# Heart proteome of mice overexpressing TFAM from the CAG promoter versus littermate controls

A FLAG-tagged copy of mitochondrial transcription factor A (TFAM) was placed under the strong CAG promoter in the ROSA26 locus and switched on throughout the body with β-actin-cre. TFAM packages mitochondrial DNA and controls its copy number and expression. These mice develop disease and die early after birth. Whole hearts were compared with those of control littermates.

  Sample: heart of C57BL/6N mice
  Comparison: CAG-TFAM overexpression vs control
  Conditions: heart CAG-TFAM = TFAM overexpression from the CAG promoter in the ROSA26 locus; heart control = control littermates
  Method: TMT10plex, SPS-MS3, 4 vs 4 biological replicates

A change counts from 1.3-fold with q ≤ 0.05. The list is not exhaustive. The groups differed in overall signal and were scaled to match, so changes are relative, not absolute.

Of 6345 proteins tested, 2 were higher and 1 lower in “heart CAG-TFAM” than in “heart control”.

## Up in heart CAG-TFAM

| gene name | protein | fold change |
| --- | --- | --- |
| Tfam | Transcription factor A, mitochondrial | 8-fold |
| Ccn2 | CCN family member 2 | 4.3-fold |

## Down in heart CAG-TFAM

| symbol | description | fold change |
| --- | --- | --- |
| Gpt2 | Alanine aminotransferase 2 | 7-fold |

Apart from TFAM itself, which includes the tagged transgene product, very few proteins differ: CCN2 (connective tissue growth factor) is higher and mitochondrial alanine aminotransferase Gpt2 is lower. Oxidative phosphorylation proteins stay close to normal, which fits the heart raising its mitochondrial DNA copy number alongside TFAM.